## PF3D7_0813400 Uncharacterized protein in Plasmodium falciparum

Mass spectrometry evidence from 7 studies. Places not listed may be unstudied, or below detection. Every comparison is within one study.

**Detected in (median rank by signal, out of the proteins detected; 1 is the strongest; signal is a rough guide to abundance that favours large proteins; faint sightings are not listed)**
• asexual blood stage (Plasmodium falciparum with Homo sapiens); #150 of 5900 (1 study)
• cultured cells; #300 of 3500 (3 studies, 290 to 450)
• cultured cells (Plasmodium falciparum with Homo sapiens); #500 of 2500 (1 study)
• gametocytes; #1100 of 4300 (1 study)
• stage V gametocytes; #1300 of 2300 (1 study)

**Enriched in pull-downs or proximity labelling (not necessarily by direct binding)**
• anti-HA immunoprecipitates from Plasmodium falciparum DiCre clone II3 parasites in human erythrocytes at 16 h post-invasion | PfAP2-P-3HA pull-down vs control pull-down | 2.5-fold (n=3)